## MXAN_0676 Aha1 domain protein in Myxococcus xanthus

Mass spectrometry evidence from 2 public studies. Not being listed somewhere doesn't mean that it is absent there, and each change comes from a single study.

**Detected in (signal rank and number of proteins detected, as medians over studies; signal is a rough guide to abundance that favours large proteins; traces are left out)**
* cultured cells	rank 2400 of 4500 (2 studies, 2300 to 2500)

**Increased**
* ddiA deletion vs wild type, both treated with mitomycin C for 5 h [exponentially growing suspension cultures of Myxococcus xanthus DK1622 in CTT medium]: 1.5x (n=4)

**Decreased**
* mitomycin C (5 h) vs untreated [exponentially growing suspension cultures of Myxococcus xanthus DK1622 in CTT medium]: 1.6x (n=4)